Schizosaccharomyces pombe ilv5 Probable ketol-acid reductoisomerase, mitochondrial [P78827]

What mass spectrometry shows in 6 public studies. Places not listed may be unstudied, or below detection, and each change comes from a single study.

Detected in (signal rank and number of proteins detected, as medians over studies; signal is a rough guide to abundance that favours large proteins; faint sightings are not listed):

* cultured cells	#37 of 1800 (4 studies, 13 to 62)

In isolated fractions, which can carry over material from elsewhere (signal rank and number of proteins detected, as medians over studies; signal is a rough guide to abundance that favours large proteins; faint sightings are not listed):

* cultured cells, culture medium	#99 of 2800 (1 study)

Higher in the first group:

* culture medium of Schizosaccharomyces pombe cells grown in defined synthetic medium for 12 h | phosphate starvation for 12 h vs phosphate-replete medium | 1.8× (n=3)

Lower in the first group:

* Schizosaccharomyces pombe whole-cell lysates | phosphate-free medium for 8 h vs before starvation | 1.5×
* Schizosaccharomyces pombe whole-cell lysates | phosphate-free medium for 12 h vs before starvation | 1.6×
* Schizosaccharomyces pombe whole-cell lysates | phosphate-free medium for 24 h vs before starvation | 1.5×